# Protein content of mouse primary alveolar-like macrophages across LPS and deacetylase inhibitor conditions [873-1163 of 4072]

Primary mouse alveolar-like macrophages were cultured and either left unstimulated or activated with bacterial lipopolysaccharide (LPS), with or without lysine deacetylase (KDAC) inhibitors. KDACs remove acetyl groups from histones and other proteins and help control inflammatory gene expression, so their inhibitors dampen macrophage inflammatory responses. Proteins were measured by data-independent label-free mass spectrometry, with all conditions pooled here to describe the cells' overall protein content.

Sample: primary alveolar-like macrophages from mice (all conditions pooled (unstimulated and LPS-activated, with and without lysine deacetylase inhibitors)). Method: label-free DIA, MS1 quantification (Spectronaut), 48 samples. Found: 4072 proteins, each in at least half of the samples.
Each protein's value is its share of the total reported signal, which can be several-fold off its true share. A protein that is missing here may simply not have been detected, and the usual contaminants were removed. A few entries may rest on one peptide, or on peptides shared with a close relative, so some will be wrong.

873. Wipf1 (WAS/WASL-interacting protein family member 1) — 0.018%
874. Sf3a1 (Splicing factor 3A subunit 1) — 0.018%
875. Ssr2 (Translocon-associated protein subunit beta) — 0.018%, detected in 33 of 48
876. Rpl35a (Large ribosomal subunit protein eL33) — 0.018%
877. Hnrnpul2 (Heterogeneous nuclear ribonucleoprotein U-like protein 2) — 0.018%
878. Ddx3x (ATP-dependent RNA helicase DDX3X) — 0.018%
879. Prdx3 (Thioredoxin-dependent peroxide reductase, mitochondrial) — 0.018%
880. Tpr (Nucleoprotein TPR) — 0.018%
881. Dhx15 (ATP-dependent RNA helicase DHX15) — 0.018%
882. Dnajc2 (DnaJ homolog subfamily C member 2) — 0.018%
883. Bzw2 (eIF5-mimic protein 1) — 0.018%
884. Rcc2 (Protein RCC2) — 0.018%
885. Coq6 (Ubiquinone biosynthesis monooxygenase COQ6, mitochondrial) — 0.018%
886. Ctsb (Cathepsin B) — 0.018%
887. Sptan1 (Spectrin alpha chain, non-erythrocytic 1) — 0.018%
888. Swt1 (Transcriptional protein SWT1) — 0.018%
889. Rbp3 (Retinol-binding protein 3) — 0.018%, detected in 45 of 48
890. Flii (Protein flightless-1 homolog) — 0.018%
891. Rnf213 (E3 ubiquitin-protein ligase RNF213) — 0.018%
892. Rps26 (Small ribosomal subunit protein eS26) — 0.018%
893. Kars1 (Lysine--tRNA ligase) — 0.018%
894. Nup50 (Nuclear pore complex protein Nup50) — 0.018%
895. Psmc3 (26S proteasome regulatory subunit 6A) — 0.018%
896. Ptms (Parathymosin) — 0.018%
897. Rida (2-iminobutanoate/2-iminopropanoate deaminase) — 0.018%
898. Ivd (Isovaleryl-CoA dehydrogenase, mitochondrial) — 0.018%
899. Slc7a5 (Large neutral amino acids transporter small subunit 1) — 0.018%
900. Vapa (Vesicle-associated membrane protein-associated protein A) — 0.017%
901. Eif5b (Eukaryotic translation initiation factor 5B) — 0.017%
902. Ap3d1 (AP-3 complex subunit delta-1) — 0.017%
903. Eci1 (Enoyl-CoA delta isomerase 1, mitochondrial) — 0.017%
904. Ddx42 (ATP-dependent RNA helicase DDX42) — 0.017%
905. Pycard (Apoptosis-associated speck-like protein containing a CARD) — 0.017%
906. Pnp (Purine nucleoside phosphorylase) — 0.017%
907. Arf4 (ADP-ribosylation factor 4) — 0.017%, detected in 40 of 48
908. Aimp1 (Aminoacyl tRNA synthase complex-interacting multifunctional protein 1) — 0.017%
909. Rab1a (Ras-related protein Rab-1A) — 0.017%
910. Actr2 (Actin-related protein 2) — 0.017%
911. Eif3e (Eukaryotic translation initiation factor 3 subunit E) — 0.017%
912. Sucla2 (Succinate--CoA ligase [ADP-forming] subunit beta, mitochondrial) — 0.017%
913. Dgat1 (Diacylglycerol O-acyltransferase 1) — 0.017%, detected in 47 of 48
914. Fam136a (Protein FAM136A) — 0.017%
915. Luc7l2 (Putative RNA-binding protein Luc7-like 2) — 0.017%
916. Anp32e (Acidic leucine-rich nuclear phosphoprotein 32 family member E) — 0.017%
917. Ap2b1 (AP-2 complex subunit beta) — 0.017%
918. Farsa (Phenylalanine--tRNA ligase alpha subunit) — 0.017%
919. Abi1 (Abl interactor 1) — 0.017%
920. Cox7a2 (Cytochrome c oxidase subunit 7A2, mitochondrial) — 0.017%
921. Tbcb (Tubulin-folding cofactor B) — 0.017%
922. Ilf2 (Interleukin enhancer-binding factor 2) — 0.017%
923. Fabp4 (Fatty acid-binding protein, adipocyte) — 0.017%
924. Eftud2 (116 kDa U5 small nuclear ribonucleoprotein component) — 0.017%
925. Nfs1 (Cysteine desulfurase) — 0.017%
926. Ap2s1 (AP-2 complex subunit sigma) — 0.017%
927. Gmps (GMP synthase [glutamine-hydrolyzing]) — 0.017%
928. Ifi35 (Interferon-induced 35 kDa protein homolog) — 0.017%
929. Ttc1 (Tetratricopeptide repeat protein 1) — 0.017%
930. Snrnp40 (U5 small nuclear ribonucleoprotein 40 kDa protein) — 0.017%
931. Pnkp (Bifunctional polynucleotide phosphatase/kinase) — 0.017%
932. Itpa (Inosine triphosphate pyrophosphatase) — 0.017%
933. Hint2 (Adenosine 5'-monophosphoramidase HINT2) — 0.017%
934. Rpia (Ribose-5-phosphate isomerase) — 0.017%
935. Prpf3 (U4/U6 small nuclear ribonucleoprotein Prp3) — 0.017%
936. Arhgef2 (Rho guanine nucleotide exchange factor 2) — 0.017%
937. Dync1h1 (Cytoplasmic dynein 1 heavy chain 1) — 0.017%
938. Lcp2 (Lymphocyte cytosolic protein 2) — 0.017%
939. Unc119 (Protein unc-119 homolog A) — 0.017%
940. Raver1 (Ribonucleoprotein PTB-binding 1) — 0.016%
941. Ptpn1 (Tyrosine-protein phosphatase non-receptor type 1) — 0.016%
942. Tra2a (Transformer-2 protein homolog alpha) — 0.016%
943. Ptpn12 (Tyrosine-protein phosphatase non-receptor type 12) — 0.016%
944. Ptgs1 (Prostaglandin G/H synthase 1) — 0.016%
945. Cbfb (Core-binding factor subunit beta) — 0.016%
946. Hexb (Beta-hexosaminidase subunit beta) — 0.016%
947. Ttll12 (Tubulin--tyrosine ligase-like protein 12) — 0.016%
948. Snap29 (Synaptosomal-associated protein 29) — 0.016%
949. Nucb1 (Nucleobindin-1) — 0.016%
950. Manf (Mesencephalic astrocyte-derived neurotrophic factor) — 0.016%
951. Grhpr (Glyoxylate reductase/hydroxypyruvate reductase) — 0.016%
952. Por (NADPH--cytochrome P450 reductase) — 0.016%
953. Siglec1 (Sialoadhesin) — 0.016%
954. Btf3l4 (Transcription factor BTF3 homolog 4) — 0.016%
955. Chchd2 (Coiled-coil-helix-coiled-coil-helix domain-containing protein 2) — 0.016%
956. Ddx39a (ATP-dependent RNA helicase DDX39A) — 0.016%
957. Pon2 (Serum paraoxonase/arylesterase 2) — 0.016%, detected in 47 of 48
958. Erc1 (ELKS/Rab6-interacting/CAST family member 1) — 0.016%
959. Dcakd (Dephospho-CoA kinase domain-containing protein) — 0.016%, detected in 43 of 48
960. Dek (Protein DEK) — 0.016%
961. Ppp1r12a (Protein phosphatase 1 regulatory subunit 12A) — 0.016%
962. Acp2 (Lysosomal acid phosphatase) — 0.016%
963. Ola1 (Obg-like ATPase 1) — 0.016%
964. Emc2 (ER membrane protein complex subunit 2) — 0.016%
965. Rpl21 (Large ribosomal subunit protein eL21) — 0.016%
966. Iars1 (Isoleucine--tRNA ligase, cytoplasmic) — 0.016%
967. Itgal (Integrin alpha-L) — 0.016%
968. Eps15l1 (Epidermal growth factor receptor substrate 15-like 1) — 0.016%
969. Bloc1s3 (Biogenesis of lysosome-related organelles complex 1 subunit 3) — 0.016%
970. Taco1 (Translational activator of cytochrome c oxidase 1) — 0.016%
971. Fh (Fumarate hydratase, mitochondrial) — 0.016%
972. Cyb5b (Cytochrome b5 type B) — 0.016%
973. Uqcrc2 (Cytochrome b-c1 complex subunit 2, mitochondrial) — 0.016%
974. Nop2 (28S rRNA (cytosine-C(5))-methyltransferase) — 0.016%
975. Ywhab (14-3-3 protein beta/alpha) — 0.016%
976. Canx (Calnexin) — 0.016%
977. Ptpn11 (Tyrosine-protein phosphatase non-receptor type 11) — 0.016%
978. Kpna3 (Importin subunit alpha-4) — 0.016%
979. Ddx1 (ATP-dependent RNA helicase DDX1) — 0.016%
980. Bin1 (Myc box-dependent-interacting protein 1) — 0.016%
981. Ndufs3 (NADH dehydrogenase [ubiquinone] iron-sulfur protein 3, mitochondrial) — 0.016%
982. Ahcy (Adenosylhomocysteinase) — 0.016%
983. Ncf1 (Neutrophil cytosol factor 1) — 0.016%
984. Chmp1a (Charged multivesicular body protein 1a) — 0.016%
985. Ptk2b (Protein-tyrosine kinase 2-beta) — 0.016%
986. Eif1ax (Eukaryotic translation initiation factor 1A, X-chromosomal) — 0.016%
987. Tnpo1 (Transportin-1) — 0.016%
988. Rfc4 (Replication factor C subunit 4) — 0.016%
989. Lsm7 (U6 snRNA-associated Sm-like protein LSm7) — 0.016%
990. Ik (Protein Red) — 0.016%
991. Yif1a (Protein YIF1A) — 0.016%
992. Aup1 (Lipid droplet-regulating VLDL assembly factor AUP1) — 0.016%
993. Plekhf2 (Pleckstrin homology domain-containing family F member 2) — 0.016%
994. Ubp1 (Upstream-binding protein 1) — 0.016%
995. Fam162a (Protein FAM162A) — 0.016%
996. Vma22 (Vacuolar ATPase assembly protein VMA22) — 0.016%
997. Septin2 (Septin-2) — 0.015%
998. Igsf10 (Immunoglobulin superfamily member 10) — 0.015%, detected in 47 of 48
999. Cbl (E3 ubiquitin-protein ligase CBL) — 0.015%
1000. Ube2o ((E3-independent) E2 ubiquitin-conjugating enzyme UBE2O) — 0.015%
1001. Lrp1 (Prolow-density lipoprotein receptor-related protein 1) — 0.015%
1002. Aldh18a1 (Delta-1-pyrroline-5-carboxylate synthase) — 0.015%
1003. Aldh9a1 (4-trimethylaminobutyraldehyde dehydrogenase) — 0.015%
1004. Sh3bgrl2 (SH3 domain-binding glutamic acid-rich-like protein 2) — 0.015%
1005. Uso1 (General vesicular transport factor p115) — 0.015%
1006. Stat1 (Signal transducer and activator of transcription 1) — 0.015%
1007. Dazap1 (DAZ-associated protein 1) — 0.015%
1008. Aldh16a1 (Aldehyde dehydrogenase family 16 member A1) — 0.015%
1009. Idh3g (Isocitrate dehydrogenase [NAD] subunit gamma 1, mitochondrial) — 0.015%
1010. Atp6v1f (V-type proton ATPase subunit F) — 0.015%
1011. Eif4a3 (Eukaryotic initiation factor 4A-III) — 0.015%
1012. Stk4 (Serine/threonine-protein kinase 4) — 0.015%
1013. Ampd2 (AMP deaminase 2) — 0.015%
1014. Ndufa8 (NADH dehydrogenase [ubiquinone] 1 alpha subcomplex subunit 8) — 0.015%
1015. Vps13c (Intermembrane lipid transfer protein VPS13C) — 0.015%
1016. Ppp1cb (Serine/threonine-protein phosphatase PP1-beta catalytic subunit) — 0.015%
1017. Safb (Scaffold attachment factor B1) — 0.015%
1018. Elmo1 (Engulfment and cell motility protein 1) — 0.015%
1019. Prpsap1 (Phosphoribosyl pyrophosphate synthase-associated protein 1) — 0.015%
1020. Rpn2 (Dolichyl-diphosphooligosaccharide--protein glycosyltransferase subunit 2) — 0.015%
1021. Cars1 (Cysteine--tRNA ligase, cytoplasmic) — 0.015%
1022. Psme3 (Proteasome activator complex subunit 3) — 0.015%
1023. Ddx6 (Probable ATP-dependent RNA helicase DDX6) — 0.015%
1024. Pmvk (Phosphomevalonate kinase) — 0.015%
1025. Mob1a (MOB kinase activator 1A) — 0.015%
1026. Ear2 (Eosinophil cationic protein 2) — 0.015%
1027. Eif2s2 (Eukaryotic translation initiation factor 2 subunit 2) — 0.015%
1028. Sh3kbp1 (SH3 domain-containing kinase-binding protein 1) — 0.015%
1029. Scamp3 (Secretory carrier-associated membrane protein 3) — 0.015%
1030. Nags (N-acetylglutamate synthase, mitochondrial) — 0.015%, detected in 25 of 48
1031. Psmb4 (Proteasome subunit beta type-4) — 0.015%
1032. Larp1 (La-related protein 1) — 0.015%
1033. Arpc5l (Actin-related protein 2/3 complex subunit 5-like protein) — 0.015%
1034. Psip1 (PC4 and SFRS1-interacting protein) — 0.015%
1035. Skp1 (S-phase kinase-associated protein 1) — 0.015%
1036. Snrpg (Small nuclear ribonucleoprotein G) — 0.015%
1037. Plod3 (Multifunctional procollagen lysine hydroxylase and glycosyltransferase LH3) — 0.015%
1038. Vav1 (Proto-oncogene vav) — 0.015%
1039. Vma12 (Vacuolar ATPase assembly protein VMA12) — 0.015%, detected in 47 of 48
1040. Gga1 (ADP-ribosylation factor-binding protein GGA1) — 0.015%
1041. Tbc1d2 (TBC1 domain family member 2A) — 0.015%
1042. Stx7 (Syntaxin-7) — 0.015%
1043. Rtn4 (Reticulon-4) — 0.015%
1044. Nup88 (Nuclear pore complex protein Nup88) — 0.015%
1045. Acot9 (Acyl-coenzyme A thioesterase 9, mitochondrial) — 0.015%
1046. Thrap3 (Thyroid hormone receptor-associated protein 3) — 0.015%
1047. G3bp2 (Ras GTPase-activating protein-binding protein 2) — 0.015%
1048. Wnk1 (Serine/threonine-protein kinase WNK1) — 0.015%
1049. Adss2 (Adenylosuccinate synthetase isozyme 2) — 0.015%
1050. Cdk1 (Cyclin-dependent kinase 1) — 0.015%
1051. Lsm3 (U6 snRNA-associated Sm-like protein LSm3) — 0.014%
1052. Sart1 (U4/U6.U5 tri-snRNP-associated protein 1) — 0.014%
1053. Ppp1r7 (Protein phosphatase 1 regulatory subunit 7) — 0.014%
1054. Strap (Serine-threonine kinase receptor-associated protein) — 0.014%
1055. Pdcd6 (Programmed cell death protein 6) — 0.014%
1056. Ndufs6 (NADH dehydrogenase [ubiquinone] iron-sulfur protein 6, mitochondrial) — 0.014%
1057. Uba2 (SUMO-activating enzyme subunit 2) — 0.014%
1058. Sugt1 (Protein SGT1 homolog) — 0.014%
1059. Desi1 (Desumoylating isopeptidase 1) — 0.014%, detected in 46 of 48
1060. Coa3 (Cytochrome c oxidase assembly factor 3 homolog, mitochondrial) — 0.014%
1061. Pdcd6ip (Programmed cell death 6-interacting protein) — 0.014%
1062. Gvin1 (Interferon-induced very large GTPase 1) — 0.014%
1063. Inpp5d (Phosphatidylinositol 3,4,5-trisphosphate 5-phosphatase 1) — 0.014%
1064. Upf1 (Regulator of nonsense transcripts 1) — 0.014%
1065. Vti1a (Vesicle transport through interaction with t-SNAREs homolog 1A) — 0.014%
1066. Hdhd5 (Haloacid dehalogenase-like hydrolase domain-containing 5) — 0.014%
1067. Nelfb (Negative elongation factor B) — 0.014%, detected in 46 of 48
1068. Srprb (Signal recognition particle receptor subunit beta) — 0.014%
1069. Ndufa5 (NADH dehydrogenase [ubiquinone] 1 alpha subcomplex subunit 5) — 0.014%
1070. Mrps22 (Small ribosomal subunit protein mS22) — 0.014%
1071. Nnt (NAD(P) transhydrogenase, mitochondrial) — 0.014%
1072. Plek (Pleckstrin) — 0.014%
1073. Sdf2l1 (Stromal cell-derived factor 2-like protein 1) — 0.014%
1074. Sfxn1 (Sideroflexin-1) — 0.014%
1075. Rpl32 (Large ribosomal subunit protein eL32) — 0.014%
1076. Sec13 (Protein SEC13 homolog) — 0.014%
1077. Pafah1b2 (Platelet-activating factor acetylhydrolase IB subunit alpha2) — 0.014%
1078. Il36g (Interleukin-36 gamma) — 0.014%
1079. Mink1 (Misshapen-like kinase 1) — 0.014%
1080. Spats2 (Spermatogenesis-associated serine-rich protein 2) — 0.014%, detected in 46 of 48
1081. RO60 (RNA-binding protein Ro60) — 0.014%, detected in 35 of 48
1082. Tecr (Very-long-chain enoyl-CoA reductase) — 0.014%, detected in 47 of 48
1083. Fdx1 (Adrenodoxin, mitochondrial) — 0.014%, detected in 47 of 48
1084. Zc3h15 (Zinc finger CCCH domain-containing protein 15) — 0.014%
1085. Rpl30 (Large ribosomal subunit protein eL30) — 0.014%
1086. Gemin5 (Gem-associated protein 5) — 0.014%
1087. Pspc1 (Paraspeckle component 1) — 0.014%
1088. Smndc1 (Survival of motor neuron-related-splicing factor 30) — 0.014%
1089. Ccdc22 (Coiled-coil domain-containing protein 22) — 0.014%
1090. Arhgap17 (Rho GTPase-activating protein 17) — 0.014%
1091. Numa1 (Nuclear mitotic apparatus protein 1) — 0.014%
1092. Map3k5 (Mitogen-activated protein kinase kinase kinase 5) — 0.014%, detected in 44 of 48
1093. Fdps (Farnesyl pyrophosphate synthase) — 0.014%
1094. Ppp4c (Serine/threonine-protein phosphatase 4 catalytic subunit) — 0.014%
1095. Myef2 (Myelin expression factor 2) — 0.014%
1096. Ftsj3 (pre-rRNA 2'-O-ribose RNA methyltransferase FTSJ3) — 0.014%
1097. Psmd5 (26S proteasome non-ATPase regulatory subunit 5) — 0.014%
1098. Chordc1 (Cysteine and histidine-rich domain-containing protein 1) — 0.014%
1099. Phf10 (PHD finger protein 10) — 0.014%, detected in 46 of 48
1100. Emc8 (ER membrane protein complex subunit 8) — 0.014%
1101. Atp5f1c (ATP synthase F(1) complex subunit gamma, mitochondrial) — 0.014%
1102. Atp5if1 (ATPase inhibitor, mitochondrial) — 0.014%
1103. Arl8b (ADP-ribosylation factor-like protein 8B) — 0.014%, detected in 47 of 48
1104. Nop56 (Nucleolar protein 56) — 0.014%
1105. Ufl1 (E3 UFM1-protein ligase 1) — 0.014%
1106. Bola3 (BolA-like protein 3) — 0.014%
1107. Hgs (Hepatocyte growth factor-regulated tyrosine kinase substrate) — 0.014%
1108. Unc45a (Protein unc-45 homolog A) — 0.014%
1109. Usp39 (Ubiquitin carboxyl-terminal hydrolase 39) — 0.014%
1110. Eps8 (Epidermal growth factor receptor kinase substrate 8) — 0.014%
1111. Sfn (14-3-3 protein sigma) — 0.014%
1112. Fermt3 (Fermitin family homolog 3) — 0.014%
1113. Bag6 (Large proline-rich protein BAG6) — 0.014%
1114. Impa1 (Inositol monophosphatase 1) — 0.013%
1115. Tomm70 (Mitochondrial import receptor subunit TOM70) — 0.013%
1116. Arg1 (Arginase-1) — 0.013%, detected in 45 of 48
1117. Dcaf13 (DDB1- and CUL4-associated factor 13) — 0.013%
1118. Rab9a (Ras-related protein Rab-9A) — 0.013%
1119. Smc2 (Structural maintenance of chromosomes protein 2) — 0.013%
1120. Lrrfip1 (Leucine-rich repeat flightless-interacting protein 1) — 0.013%
1121. Gspt1 (Eukaryotic peptide chain release factor GTP-binding subunit ERF3A) — 0.013%
1122. Psmd3 (26S proteasome non-ATPase regulatory subunit 3) — 0.013%
1123. Cops8 (COP9 signalosome complex subunit 8) — 0.013%
1124. Sf3b1 (Splicing factor 3B subunit 1) — 0.013%
1125. Tes (Testin) — 0.013%
1126. Lyrm4 (LYR motif-containing protein 4) — 0.013%
1127. Onecut1/Onecut2/Onecut3 (Hepatocyte nuclear factor 6) — 0.013%
1128. Ddx51 (ATP-dependent RNA helicase DDX51) — 0.013%
1129. Akr1b8 (Aldose reductase-related protein 2) — 0.013%
1130. Rnf181 (E3 ubiquitin-protein ligase RNF181) — 0.013%
1131. Sec23ip (SEC23-interacting protein) — 0.013%
1132. Renbp (N-acylglucosamine 2-epimerase) — 0.013%
1133. Napa (Alpha-soluble NSF attachment protein) — 0.013%
1134. Nudcd1 (NudC domain-containing protein 1) — 0.013%
1135. Lyn (Tyrosine-protein kinase Lyn) — 0.013%
1136. Smarca5 (SWI/SNF-related matrix-associated actin-dependent regulator of chromatin subfamily A member 5) — 0.013%
1137. Oas1a (2'-5'-oligoadenylate synthase 1A) — 0.013%
1138. Mapk14 (Mitogen-activated protein kinase 14) — 0.013%
1139. Eif3h (Eukaryotic translation initiation factor 3 subunit H) — 0.013%
1140. Diaph1 (Protein diaphanous homolog 1) — 0.013%
1141. Slirp (SRA stem-loop-interacting RNA-binding protein, mitochondrial) — 0.013%
1142. Suclg2 (Succinate--CoA ligase [GDP-forming] subunit beta, mitochondrial) — 0.013%
1143. Plgrkt (Plasminogen receptor (KT)) — 0.013%
1144. Sec62 (Translocation protein SEC62) — 0.013%
1145. Ano6 (Anoctamin-6) — 0.013%
1146. Otud6b (Deubiquitinase OTUD6B) — 0.013%
1147. Chrac1 (Chromatin accessibility complex protein 1) — 0.013%
1148. Spr (Sepiapterin reductase) — 0.013%
1149. Sbds (Ribosome maturation protein SBDS) — 0.013%
1150. Sub1 (Activated RNA polymerase II transcriptional coactivator p15) — 0.013%
1151. Atxn2l (Ataxin-2-like protein) — 0.013%
1152. Asl (Argininosuccinate lyase) — 0.013%
1153. Hcfc1 (Host cell factor 1) — 0.013%
1154. Pole3 (DNA polymerase epsilon subunit 3) — 0.013%
1155. Znf436 (Zinc finger protein 436) — 0.013%
1156. Huwe1 (E3 ubiquitin-protein ligase HUWE1) — 0.013%
1157. Brd2 (Bromodomain-containing protein 2) — 0.013%
1158. Acaa2 (3-ketoacyl-CoA thiolase, mitochondrial) — 0.013%
1159. Ndufs1 (NADH-ubiquinone oxidoreductase 75 kDa subunit, mitochondrial) — 0.013%
1160. Supt5h (Transcription elongation factor SPT5) — 0.013%
1161. Mcemp1 (Mast cell-expressed membrane protein 1) — 0.013%
1162. Smarcc1 (SWI/SNF complex subunit SMARCC1) — 0.013%
1163. Dhrs1 (Dehydrogenase/reductase SDR family member 1) — 0.013%